Title: Rattus norvegicus Arpc1a – Actin-related protein 2/3 complex subunit 1A

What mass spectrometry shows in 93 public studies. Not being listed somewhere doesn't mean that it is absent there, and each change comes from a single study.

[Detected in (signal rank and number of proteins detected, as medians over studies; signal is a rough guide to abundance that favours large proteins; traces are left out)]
NR8383 cells: no. 240 of 6000 (1 study)
cortical neurons: no. 230 of 3300 (2 studies, 140 to 310)
medial prefrontal cortex: no. 270 of 4500 (1 study)
cerebellum molecular layer: no. 300 of 5100 (1 study)
frontal cortex: no. 370 of 5800 (2 studies, 370 to 380)
neocortex: no. 300 of 3300 (1 study)
oligodendrocyte precursor cells: no. 310 of 3400 (1 study)
cerebellar white matter: no. 380 of 4900 (1 study)
hippocampus: no. 370 of 4400 (9 studies, middle half 240 to 410)
nucleus accumbens: no. 430 of 5900 (2 studies, 290 to 560)
medial amygdala: no. 390 of 4500 (1 study)
brain: no. 340 of 3200 (9 studies, middle half 300 to 390)
cerebral cortex: no. 380 of 3900 (1 study)
glomerulus: no. 640 of 6200 (1 study)
PC12 cells: no. 500 of 3600 (3 studies, 480 to 2200)
lung: no. 680 of 5100 (3 studies, 670 to 960)
lateral septum: no. 620 of 3800 (1 study)
neurointermediate lobe of pituitary: no. 920 of 7400 (2 studies, 820 to 1000)
kidney tubules: no. 870 of 5900 (1 study)
spinal cord: no. 930 of 5500 (4 studies, 550 to 1300)
trigeminal ganglion: no. 910 of 4800 (1 study)
ovary: no. 660 of 2400 (1 study)
primitive heart tube: no. 1200 of 7100 (1 study)
INS-1E cells: no. 1200 of 6300 (2 studies, 770 to 1600)
visual cortex: no. 650 of 1900 (1 study)
spinal dorsal horn: no. 620 of 1700 (1 study)
thymus: no. 970 of 3800 (1 study)
spleen: no. 810 of 2600 (1 study)
kidney: no. 1000 of 4000 (6 studies, 770 to 1200)
INS-1 832/13 cells: no. 930 of 3200 (1 study)
heart primordium: no. 1400 of 7200 (1 study)
heart: no. 1100 of 4000 (11 studies, middle half 1000 to 1200)
left ventricle: no. 1300 of 5400 (1 study)
cochlea: no. 810 of 2000 (1 study)
colon: no. 800 of 1800 (1 study)
right ventricle: no. 1400 of 5300 (1 study)
prostate: no. 1200 of 3900 (1 study)
right atrium: no. 1500 of 5700 (1 study)
cultured neuronal cells: no. 1600 of 6300 (1 study)
primary hepatocytes: no. 920 of 2200 (1 study)
skeletal muscle: no. 1100 of 2600 (2 studies, 880 to 1300)
liver: no. 1100 of 2800 (11 studies, middle half 1000 to 1300)
left atrium: no. 1600 of 5600 (1 study)
testis: no. 1200 of 3000 (4 studies, 1100 to 1400)
INS-1 cells: no. 1600 of 5000 (1 study)
R28 cells: no. 1500 of 4200 (1 study)
heart ventricle: no. 1100 of 2100 (1 study)
muscle: no. 950 of 1400 (1 study)
urine: no. 1100 of 1900 (1 study)
cardiomyocytes: no. 1700 of 4000 (3 studies, 1400 to 2300)
submandibular gland: no. 1800 of 4700 (1 study)
heart left ventricle: no. 1600 of 3300 (4 studies, 1200 to 2100)
spermatocytes: no. 1900 of 4300 (1 study)
atrial cardiomyocytes: no. 2200 of 4400 (1 study)
astrocytes: no. 2300 of 3700 (1 study)
spermatids: no. 2500 of 4200 (1 study)
bone marrow mesenchymal stromal cells: no. 3900 of 7300 (1 study)

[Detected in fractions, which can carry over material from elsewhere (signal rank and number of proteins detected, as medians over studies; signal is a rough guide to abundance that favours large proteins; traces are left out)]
INS-1E cells, cytoplasm: no. 300 of 6800 (1 study)
brain, synaptic vesicles: no. 190 of 2300 (2 studies, 180 to 200)
cultured neurons, membranes: no. 210 of 2300 (1 study)
frontal cortex, synaptosomes: no. 400 of 6700 (1 study)
hippocampus, synaptosomes: no. 340 of 2100 (1 study)
hippocampus, synaptoneurosomes: no. 490 of 3800 (1 study)
INS-1E cells, nucleus: no. 770 of 9300 (1 study)
striatum, membranes: no. 410 of 2400 (1 study)
PC12 cells, culture medium: no. 480 of 1900 (1 study)

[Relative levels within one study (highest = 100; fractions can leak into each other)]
brain 100, lung 24, kidney 23, liver 17, down to testis 13
brain 100, kidney 46, liver 31, testis 30
fractions of INS-1E cells: cytoplasm 100, nucleus 44, whole 26, membranes 2

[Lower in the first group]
neonatal rat ventricular myocytes in culture; Tbx18 transduction vs GFP transduction: 1.4-fold (n=5)

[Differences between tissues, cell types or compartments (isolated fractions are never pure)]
Rattus norvegicus brain; synaptic vesicle fraction vs synaptosome fraction: 1.8-fold higher (n=3)
Rattus norvegicus; brain vs liver: 3.1-fold higher (n=3)
Rattus norvegicus; cardiac fibroblasts vs cardiomyocytes: 2.3-fold lower (n=3)
Rattus norvegicus INS-1E cells; cytoplasm vs total lysate: 2.8-fold higher (n=3)
Rattus norvegicus INS-1E cells; membrane fraction vs total lysate: 13-fold lower (n=3)
heart tissue of rats; left atrium vs left ventricle: 1.7-fold lower (n=3)
Rattus norvegicus; liver vs brain: 6-fold lower (n=8, technical repeats)
Rattus norvegicus; leg muscle vs kidney: 1.5-fold lower (n=4)
Rattus norvegicus; testis vs kidney: 1.6-fold lower (n=4)